Saccharomyces cerevisiae COX14, Cytochrome c oxidase assembly protein COX14

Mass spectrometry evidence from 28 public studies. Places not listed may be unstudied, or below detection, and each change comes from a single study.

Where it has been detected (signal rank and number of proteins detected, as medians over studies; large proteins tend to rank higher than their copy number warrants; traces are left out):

• cultured cells	#2000 of 3800 (20 studies, middle half 1200 to 2300)

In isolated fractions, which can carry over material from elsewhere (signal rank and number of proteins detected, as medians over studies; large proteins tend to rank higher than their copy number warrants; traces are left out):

• cultured cells, mitochondria	#370 of 3300 (2 studies, 190 to 540)
• cultured cells, nucleus	#510 of 3300 (1 study)

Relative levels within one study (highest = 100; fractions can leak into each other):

• fractions of cultured cells: 3,000 g pellet 100, 1,000 g pellet 76, 6,000 g pellet 28

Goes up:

• Saccharomyces cerevisiae cells | ethanol vs glucose as carbon source, wild type | 2.9x (n=4)

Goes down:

• Saccharomyces cerevisiae cells | 2 h recovery vs YPE growth, wild type | 1.7x (n=3)
• mitochondria isolated from Saccharomyces cerevisiae YPH499 cells | Sam37 S194E,S199E,T201E phosphomimetic mutant vs wild type, both at 37 °C | 1.6x (n=4)

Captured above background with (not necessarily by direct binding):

• Protein A affinity purifications from Saccharomyces cerevisiae mitochondria | Mic60-PA pull-down vs untagged wild-type control | 17x (n=4)
• Psd1-His containing complexes from mitochondria of Saccharomyces cerevisiae | Psd1-His vs untagged wild type | 4.1x (n=4)
• streptavidin pull-downs of biotinylated proteins from isolated mitochondria of Saccharomyces cerevisiae | intermembrane space APEX vs no APEX, wild type | quantified only in WT IMS-APEX (n=4)
• anti-HA immunoprecipitates from isolated mitochondria of Saccharomyces cerevisiae | Aim11-HA pull-down vs empty vector | quantified only in Aim11-HA (n=2)